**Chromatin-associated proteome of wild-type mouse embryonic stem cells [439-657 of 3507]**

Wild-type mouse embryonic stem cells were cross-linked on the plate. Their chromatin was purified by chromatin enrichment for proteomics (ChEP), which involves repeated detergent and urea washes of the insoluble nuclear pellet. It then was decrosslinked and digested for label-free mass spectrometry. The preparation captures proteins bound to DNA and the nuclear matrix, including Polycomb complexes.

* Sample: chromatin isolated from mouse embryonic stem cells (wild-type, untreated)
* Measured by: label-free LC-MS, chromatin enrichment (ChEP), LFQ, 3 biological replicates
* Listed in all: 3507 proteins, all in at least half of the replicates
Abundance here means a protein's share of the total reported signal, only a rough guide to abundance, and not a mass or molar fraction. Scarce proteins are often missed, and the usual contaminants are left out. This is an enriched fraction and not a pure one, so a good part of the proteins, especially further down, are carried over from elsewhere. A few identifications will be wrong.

Sf3a3 (Splicing factor 3A subunit 3): 480 ppm, known location: nucleus; Rfc1 (Replication factor C subunit 1): 480 ppm, known location: nucleus; Dhx37 (DEAH (Asp-Glu-Ala-His) box polypeptide 37): 480 ppm; Kat7 (Histone acetyltransferase KAT7): 480 ppm, known location: nucleus and chromosome; Senp3 (Sentrin-specific protease 3): 480 ppm, known location: nucleus and nucleolus; Wdr12 (Ribosome biogenesis protein WDR12): 480 ppm, known location: nucleus and nucleolus; Rpl3 (Large ribosomal subunit protein uL3): 480 ppm, known location: nucleus and nucleolus; Snrpa (U1 small nuclear ribonucleoprotein A): 480 ppm, known location: nucleus; Eif2s3x (Eukaryotic translation initiation factor 2 subunit 3, X-linked): 480 ppm, known location: cytoplasm and cytosol.
Tasor (Protein TASOR): 470 ppm, known location: nucleus and chromosome; Rbm27 (RNA-binding protein 27): 470 ppm, known location: cytoplasm and nucleus; Prpf31 (U4/U6 small nuclear ribonucleoprotein Prp31): 470 ppm, known location: nucleus and cajal body; Dazap1 (DAZ-associated protein 1): 470 ppm, known location: cytoplasm and nucleus; Incenp (Inner centromere protein): 470 ppm, known location: chromosome and centromere; Rbm34 (RNA-binding protein 34): 470 ppm, known location: nucleus and nucleolus; Cpsf1 (Cleavage and polyadenylation specificity factor subunit 1): 460 ppm, known location: nucleus and nucleoplasm; Rpf2 (Ribosome production factor 2 homolog): 460 ppm, known location: nucleus and nucleolus; Huwe1 (E3 ubiquitin-protein ligase HUWE1): 460 ppm, known location: cytoplasm and nucleus.
Mga (MAX gene-associated protein): 460 ppm, known location: nucleus; Ints1 (Integrator complex subunit 1): 460 ppm, known location: nucleus; Noc3l (Nucleolar complex protein 3 homolog): 460 ppm, known location: nucleus and nucleolus; Pou5f1 (POU domain, class 5, transcription factor 1): 460 ppm, known location: cytoplasm and nucleus; Ddx39a (ATP-dependent RNA helicase DDX39A): 460 ppm, known location: nucleus and cytoplasm; Srsf5 (Serine/arginine-rich splicing factor 5): 460 ppm, known location: nucleus; Noc4l (Nucleolar complex protein 4 homolog): 460 ppm, known location: nucleus and nucleolus; Rpl7l1 (Large ribosomal subunit protein uL30-like 1): 460 ppm; Dnmt3l (DNA (cytosine-5)-methyltransferase 3-like): 460 ppm, known location: nucleus.
Macroh2a1 (Core histone macro-H2A.1): 460 ppm, known location: nucleus and chromosome; Ppid (Peptidyl-prolyl cis-trans isomerase D): 460 ppm, known location: cytoplasm and nucleus; Pabpn1 (Polyadenylate-binding protein 2): 450 ppm, known location: cytoplasm and nucleus; Usp39 (Ubiquitin carboxyl-terminal hydrolase 39): 450 ppm, known location: nucleus; Zc3h11a (Zinc finger CCCH domain-containing protein 11A): 450 ppm, known location: nucleus; Eif2s2 (Eukaryotic translation initiation factor 2 subunit 2): 450 ppm, known location: cytoplasm and cytosol; Rnps1 (RNA-binding protein with serine-rich domain 1): 450 ppm, known location: nucleus and cytoplasm; Rps5 (Small ribosomal subunit protein uS7): 450 ppm, known location: cytoplasm and nucleus; Ywhaq (14-3-3 protein theta): 450 ppm, known location: cytoplasm.
Ctnnbl1 (Beta-catenin-like protein 1): 450 ppm, known location: nucleus; Dnajc8 (DnaJ homolog subfamily C member 8): 450 ppm, known location: nucleus; Crnkl1 (Crooked neck-like protein 1): 440 ppm, known location: nucleus; Xrcc5 (X-ray repair cross-complementing protein 5): 440 ppm, known location: nucleus and nucleolus; Ewsr1 (RNA-binding protein EWS): 440 ppm, known location: nucleus and cytoplasm; Rnh1 (Ribonuclease inhibitor): 440 ppm, known location: cytoplasm and nucleus; Edc4 (Enhancer of mRNA-decapping protein 4): 440 ppm, known location: cytoplasm and p-body; Rcl1 (RNA 3'-terminal phosphate cyclase-like protein): 440 ppm, known location: nucleus and nucleolus; Khdrbs1 (KH domain-containing, RNA-binding, signal transduction-associated protein 1): 440 ppm, known location: nucleus and cytoplasm.
Pgd (6-phosphogluconate dehydrogenase, decarboxylating): 440 ppm, known location: cytoplasm; Cpsf3 (Cleavage and polyadenylation specificity factor subunit 3): 440 ppm, known location: nucleus; Hnrnpul1 (Heterogeneous nuclear ribonucleoprotein U-like protein 1): 430 ppm, known location: nucleus; Pop1 (Processing of precursor 1, ribonuclease P/MRP family, (S. cerevisiae)): 430 ppm; Fn1 (Fibronectin): 430 ppm, known location: secreted and extracellular space; Sap18 (Histone deacetylase complex subunit SAP18): 430 ppm, known location: nucleus and cytoplasm; Utp6 (U3 small nucleolar RNA-associated protein 6 homolog): 430 ppm, known location: nucleus and nucleolus; Aatf (Protein AATF): 430 ppm, known location: nucleus and nucleolus; Dhx38 (Pre-mRNA-splicing factor ATP-dependent RNA helicase PRP16): 430 ppm.
Cenpf (Centromere protein F): 430 ppm; Zc3h18 (Zinc finger CCCH domain-containing protein 18): 430 ppm, known location: nucleus; Dnaja2 (DnaJ homolog subfamily A member 2): 420 ppm, known location: membrane; Cstf3 (Cleavage stimulation factor subunit 3): 420 ppm, known location: nucleus; Jmjd1c (Probable JmjC domain-containing histone demethylation protein 2C): 420 ppm, known location: nucleus; Ppp2r1a (Serine/threonine-protein phosphatase 2A 65 kDa regulatory subunit A alpha isoform): 420 ppm, known location: cytoplasm and nucleus; Xpo7 (Exportin-7): 420 ppm, known location: cytoplasm and nucleus; Dcaf13 (DDB1- and CUL4-associated factor 13): 420 ppm, known location: nucleus and nucleolus; Suz12 (Polycomb protein Suz12): 420 ppm, known location: nucleus and chromosome.
Bysl (Bystin): 420 ppm, known location: cytoplasm and nucleus; Srsf11 (Serine and arginine-rich splicing factor 11): 420 ppm; Rnf2 (E3 ubiquitin-protein ligase RING2): 420 ppm, known location: nucleus and cytoplasm; Ahnak (AHNAK nucleoprotein): 420 ppm; Gnl2 (Nucleolar GTP-binding protein 2): 420 ppm, known location: nucleus and nucleolus; Ywhaz (14-3-3 protein zeta/delta): 410 ppm, known location: cytoplasm and melanosome; Thoc2 (THO complex subunit 2): 410 ppm, known location: nucleus and cytoplasm; Vrk1 (Serine/threonine-protein kinase VRK1): 410 ppm, known location: nucleus and cytoplasm; Aars1 (Alanine--tRNA ligase, cytoplasmic): 410 ppm, known location: cytoplasm and nucleus.
Ncbp1 (Nuclear cap-binding protein subunit 1): 410 ppm, known location: nucleus and cytoplasm; Celf1 (CUGBP Elav-like family member 1): 410 ppm, known location: nucleus and cytoplasm; Myh10 (Myosin-10): 410 ppm, known location: cell projection and lamellipodium; H3-3a/H3-5 (Histone H3.3): 410 ppm, known location: nucleus and chromosome; Dnaja1 (DnaJ homolog subfamily A member 1): 400 ppm, known location: membrane and cytoplasm; Psmd5 (26S proteasome non-ATPase regulatory subunit 5): 400 ppm; Glyr1 (Cytokine-like nuclear factor N-PAC): 400 ppm, known location: nucleus and chromosome; Hnrnpdl (Heterogeneous nuclear ribonucleoprotein D-like): 400 ppm; Lrrc59 (Leucine-rich repeat-containing protein 59): 400 ppm, known location: microsome membrane and endoplasmic reticulum.
Luc7l2 (Putative RNA-binding protein Luc7-like 2): 400 ppm, known location: nucleus and nucleoplasm; Gtf2f1 (General transcription factor IIF subunit 1): 400 ppm, known location: nucleus; Hk2 (Hexokinase-2): 400 ppm, known location: mitochondrion and cytoplasm; Tnpo3 (Transportin-3): 390 ppm, known location: nucleus and cytoplasm; Snrpd3 (Small nuclear ribonucleoprotein Sm D3): 390 ppm, known location: cytoplasm and cytosol; Rad21 (Double-strand-break repair protein rad21 homolog): 390 ppm, known location: nucleus and chromosome; Rpl10a (Large ribosomal subunit protein uL1): 390 ppm, known location: cytoplasm; Eif2s1 (Eukaryotic translation initiation factor 2 subunit 1): 390 ppm, known location: cytoplasm and stress granule; Chd8 (Chromodomain-helicase-DNA-binding protein 8): 390 ppm, known location: nucleus.
Eef1g (Elongation factor 1-gamma): 390 ppm; H1-3 (Histone H1.3): 390 ppm, known location: nucleus and chromosome; Nup85 (Nuclear pore complex protein Nup85): 390 ppm, known location: nucleus and nuclear pore complex; Rbm10 (RNA-binding protein 10): 380 ppm, known location: nucleus; Rfc5 (Replication factor C subunit 5): 380 ppm, known location: nucleus; Hmga1 (High mobility group protein HMG-I/HMG-Y): 380 ppm, known location: nucleus and chromosome; Rps11 (Small ribosomal subunit protein uS17): 380 ppm, known location: cytoplasm and nucleus; Cwc22 (Pre-mRNA-splicing factor CWC22 homolog): 380 ppm, known location: nucleus; Ppan (Suppressor of SWI4 1 homolog): 380 ppm, known location: nucleus and nucleolus.
Pbrm1 (Protein polybromo-1): 380 ppm, known location: nucleus; Sbno1 (Protein strawberry notch homolog 1): 380 ppm, known location: nucleus; Cdk12 (Cyclin-dependent kinase 12): 380 ppm, known location: nucleus; Snrpd1 (Small nuclear ribonucleoprotein Sm D1): 380 ppm, known location: cytoplasm and cytosol; Rrp1 (Ribosomal RNA processing protein 1 homolog A): 380 ppm, known location: nucleus and nucleolus; Smpd4 (Sphingomyelin phosphodiesterase 4): 380 ppm, known location: endoplasmic reticulum and Golgi; Dnajc7 (DnaJ homolog subfamily C member 7): 370 ppm, known location: cytoplasm and nucleus; Kdm3a (Lysine-specific demethylase 3A): 370 ppm, known location: cytoplasm and nucleus; Parp2 (Poly [ADP-ribose] polymerase 2): 370 ppm, known location: nucleus and chromosome.
Ngdn (Neuroguidin): 370 ppm, known location: nucleus and nucleolus; Cdk1 (Cyclin-dependent kinase 1): 370 ppm, known location: nucleus and cytoplasm; Hmces (Abasic site processing protein HMCES): 370 ppm, known location: chromosome; Trim33 (E3 ubiquitin-protein ligase TRIM33): 370 ppm, known location: nucleus; Fscn1 (Fascin): 370 ppm, known location: cytoplasm and cytosol; Cdca2 (Cell division cycle-associated protein 2): 370 ppm, known location: nucleus; Ints3 (Integrator complex subunit 3): 370 ppm, known location: nucleus and cytoplasm; Srsf10 (Serine/arginine-rich splicing factor 10): 370 ppm, known location: nucleus; Zscan10 (Zinc finger and SCAN domain-containing protein 10): 370 ppm, known location: nucleus.
Psme3 (Proteasome activator complex subunit 3): 370 ppm, known location: nucleus and cytoplasm; Tfip11 (Tuftelin-interacting protein 11): 370 ppm, known location: cytoplasm and nucleus; Ep300 (Histone acetyltransferase p300): 370 ppm, known location: cytoplasm and nucleus; Sun1 (SUN domain-containing protein 1): 360 ppm, known location: nucleus and cytoplasmic vesicle; Rbm15 (RNA-binding protein 15): 360 ppm, known location: nucleus and nucleoplasm; Sltm (SAFB-like transcription modulator): 360 ppm, known location: nucleus; Pogz (Pogo transposable element with ZNF domain): 360 ppm, known location: nucleus and chromosome; Prpf38a (Pre-mRNA-splicing factor 38A): 360 ppm, known location: nucleus; Atp2a2 (Sarcoplasmic/endoplasmic reticulum calcium ATPase 2): 360 ppm, known location: endoplasmic reticulum and sarcoplasmic reticulum membrane.
Ppp4r3a (Serine/threonine-protein phosphatase 4 regulatory subunit 3A): 360 ppm, known location: cytoplasm and cytoskeleton; Chd1 (Chromodomain-helicase-DNA-binding protein 1): 360 ppm, known location: nucleus and cytoplasm; Nip7 (60S ribosome subunit biogenesis protein NIP7 homolog): 360 ppm, known location: nucleus and nucleolus; Ints4 (Integrator complex subunit 4): 360 ppm, known location: nucleus and cytoplasm; Wdr33 (pre-mRNA 3' end processing protein WDR33): 360 ppm, known location: nucleus; Ezh2 (Histone-lysine N-methyltransferase EZH2): 360 ppm, known location: nucleus and chromosome; Ddx51 (ATP-dependent RNA helicase DDX51): 360 ppm, known location: nucleus and nucleolus; Racgap1 (Rac GTPase-activating protein 1): 360 ppm, known location: nucleus and cytoplasm; Zmym4 (Zinc finger MYM-type protein 4): 360 ppm.
Bptf (Bromodomain PHD finger transcription factor): 360 ppm; Nedd4 (E3 ubiquitin-protein ligase NEDD4): 350 ppm, known location: cytoplasm and nucleus; Znf106 (Zinc finger protein 106): 350 ppm, known location: nucleus and nucleolus; Rack1 (Small ribosomal subunit protein RACK1): 350 ppm, known location: cell membrane and cytoplasm; Rps4x (Small ribosomal subunit protein eS4): 350 ppm, known location: cytoplasm and nucleus; Gtf2f2 (General transcription factor IIF subunit 2): 350 ppm, known location: nucleus; Rbm3 (RNA-binding protein 3): 350 ppm, known location: nucleus and cytoplasm; Rsf1 (Remodeling and spacing factor 1): 350 ppm; Rfc4 (Replication factor C subunit 4): 350 ppm, known location: nucleus.
Ylpm1 (YLP motif-containing protein 1): 350 ppm, known location: nucleus; Plk1 (Serine/threonine-protein kinase PLK1): 340 ppm, known location: nucleus and chromosome; Prp4k (Serine/threonine-protein kinase PRP4 homolog): 340 ppm, known location: nucleus and chromosome; Tpi1 (Triosephosphate isomerase): 340 ppm, known location: cytoplasm; Mrto4 (mRNA turnover protein 4 homolog): 340 ppm, known location: nucleus and nucleolus; Psmd2 (26S proteasome non-ATPase regulatory subunit 2): 340 ppm; Rnmt (mRNA cap guanine-N(7) methyltransferase): 340 ppm, known location: nucleus; Rps8 (Small ribosomal subunit protein eS8): 340 ppm, known location: cytoplasm and membrane; Nol9 (Polynucleotide 5'-hydroxyl-kinase NOL9): 340 ppm, known location: nucleus and nucleolus.
Rtf1 (RNA polymerase-associated protein RTF1 homolog): 340 ppm, known location: nucleus and nucleoplasm; Mif (Macrophage migration inhibitory factor): 340 ppm, known location: secreted and cytoplasm; Usp28 (Ubiquitin carboxyl-terminal hydrolase 28): 340 ppm, known location: nucleus and nucleoplasm; Arglu1 (Arginine and glutamate-rich protein 1): 340 ppm, known location: nucleus and chromosome; Emg1 (Ribosomal RNA small subunit methyltransferase NEP1): 330 ppm, known location: nucleus and nucleolus; Pole (DNA polymerase epsilon catalytic subunit A): 330 ppm, known location: nucleus; Fip1l1 (Pre-mRNA 3'-end-processing factor FIP1): 330 ppm, known location: nucleus; Knop1 (Lysine-rich nucleolar protein 1): 330 ppm, known location: nucleus and nucleolus; Rbbp7 (Histone-binding protein RBBP7): 330 ppm, known location: nucleus.
Mbd3 (Methyl-CpG-binding domain protein 3): 330 ppm, known location: nucleus and chromosome; Ppp1r10 (Serine/threonine-protein phosphatase 1 regulatory subunit 10): 330 ppm, known location: nucleus and chromosome; Usp5 (Ubiquitin carboxyl-terminal hydrolase 5): 330 ppm, known location: cytoplasm and stress granule; Kdm3b (Lysine-specific demethylase 3B): 330 ppm, known location: nucleus; Zmym2 (Zinc finger MYM-type protein 2): 330 ppm, known location: nucleus; Xrcc6 (X-ray repair cross-complementing protein 6): 330 ppm, known location: nucleus and chromosome; Bod1l (Biorientation of chromosomes in cell division protein 1-like 1): 330 ppm, known location: chromosome; Pfas (Phosphoribosylformylglycinamidine synthase): 320 ppm, known location: cytoplasm; Atad2 (ATPase family AAA domain-containing protein 2): 320 ppm, known location: nucleus.
Cdca8 (Borealin): 320 ppm, known location: nucleus and nucleolus; Cpsf7 (Cleavage and polyadenylation specificity factor subunit 7): 320 ppm, known location: nucleus and cytoplasm; Dpf2 (Zinc finger protein ubi-d4): 320 ppm, known location: nucleus and cytoplasm; Wdr82 (WD repeat-containing protein 82): 320 ppm, known location: nucleus and chromosome; Pabpc1 (Polyadenylate-binding protein 1): 320 ppm, known location: cytoplasm and stress granule; Fam98b (Protein FAM98B): 320 ppm, known location: nucleus and cytoplasm; Nup88 (Nuclear pore complex protein Nup88): 320 ppm, known location: nucleus and nuclear pore complex; Phip (PH-interacting protein): 320 ppm, known location: nucleus; Morf4l1 (Mortality factor 4-like protein 1): 320 ppm, known location: nucleus.
Etf1 (Eukaryotic peptide chain release factor subunit 1): 320 ppm, known location: cytoplasm; Serbp1 (SERPINE1 mRNA-binding protein 1): 320 ppm, known location: cytoplasm and nucleus; Rps13 (Small ribosomal subunit protein uS15): 320 ppm, known location: cytoplasm and nucleus; Klf5 (Krueppel-like factor 5): 320 ppm, known location: nucleus; Hirip3 (HIRA-interacting protein 3): 310 ppm, known location: nucleus; Paf1 (RNA polymerase II-associated factor 1 homolog): 310 ppm, known location: nucleus; Top2b (DNA topoisomerase 2-beta): 310 ppm, known location: nucleus and nucleolus; Nup54 (Nuclear pore complex protein Nup54): 310 ppm, known location: nucleus and nuclear pore complex; Lta4h (Leukotriene A-4 hydrolase): 310 ppm, known location: cytoplasm.
Tagln2 (Transgelin-2): 310 ppm; Nol11 (Nucleolar protein 11): 310 ppm, known location: nucleus and nucleolus; Kif23 (Kinesin-like protein KIF23): 310 ppm, known location: nucleus and cytoplasm; Surf6 (Surfeit locus protein 6): 310 ppm, known location: nucleus and nucleoplasm; Kif2c (Kinesin-like protein KIF2C): 310 ppm, known location: cytoplasm and cytoskeleton; LRWD1 (Leucine-rich repeat and WD repeat-containing protein 1): 310 ppm, known location: nucleus and chromosome; Ptges3 (Prostaglandin E synthase 3): 310 ppm, known location: cytoplasm; Rpl23 (Large ribosomal subunit protein uL14): 310 ppm, known location: cytoplasm; Thumpd1 (THUMP domain-containing protein 1): 310 ppm.
Ap2b1 (AP-2 complex subunit beta): 310 ppm, known location: cell membrane and membrane; Fdps (Farnesyl pyrophosphate synthase): 310 ppm, known location: cytoplasm; Polr1b (DNA-directed RNA polymerase I subunit RPA2): 300 ppm, known location: nucleus and nucleolus; Cwc15 (Spliceosome-associated protein CWC15 homolog): 300 ppm, known location: nucleus; Nup35 (Nucleoporin NUP35): 300 ppm, known location: nucleus and nuclear pore complex; Magoh/Magohb (Protein mago nashi homolog): 300 ppm, known location: nucleus and cytoplasm; Sumo1 (Small ubiquitin-related modifier 1): 300 ppm, known location: nucleus and cytoplasm; Gnl3l (Guanine nucleotide-binding protein-like 3-like protein): 300 ppm, known location: nucleus and nucleolus; Rpl13 (Large ribosomal subunit protein eL13): 300 ppm, known location: cytoplasm.
Ddx52 (Probable ATP-dependent RNA helicase DDX52): 300 ppm, known location: nucleus and nucleolus; Ect2 (Protein ECT2): 300 ppm, known location: nucleus and cytoplasm; Champ1 (Chromosome alignment-maintaining phosphoprotein 1): 300 ppm, known location: nucleus and chromosome; Wdr74 (WD repeat-containing protein 74): 300 ppm, known location: nucleus and nucleolus; Sdad1 (Protein SDA1 homolog): 300 ppm, known location: nucleus and nucleolus; Dimt1 (Dimethyladenosine transferase): 300 ppm, known location: nucleus and nucleoplasm; Rpl23a (Large ribosomal subunit protein uL23): 300 ppm, known location: cytoplasm and nucleus; Nop9 (Nucleolar protein 9): 300 ppm; Rfc2 (Replication factor C subunit 2): 290 ppm, known location: nucleus.
Nop16 (Nucleolar protein 16): 290 ppm, known location: nucleus and nucleolus; Ckb (Creatine kinase B-type): 290 ppm, known location: cytoplasm and cytosol; Nup62 (Nuclear pore glycoprotein p62): 290 ppm, known location: nucleus and nuclear pore complex.